## Os02g0717500 – Os02g0717500 protein, Oryza sativa

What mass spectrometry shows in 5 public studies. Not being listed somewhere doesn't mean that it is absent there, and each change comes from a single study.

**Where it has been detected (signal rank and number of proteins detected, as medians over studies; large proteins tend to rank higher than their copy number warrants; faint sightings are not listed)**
seed [no. 1400 of 6000 (1 study)]
leaf [no. 2800 of 7500 (3 studies, 2300 to 3900)]
shoot [no. 2400 of 4300 (1 study)]
shoot (Oryza sativa with Rhizoctonia solani) [no. 2600 of 4300 (1 study)]
seedling [no. 2500 of 4200 (1 study)]

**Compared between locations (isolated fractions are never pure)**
seed vs leaf, in Oryza sativa: 1.9x higher (n=3)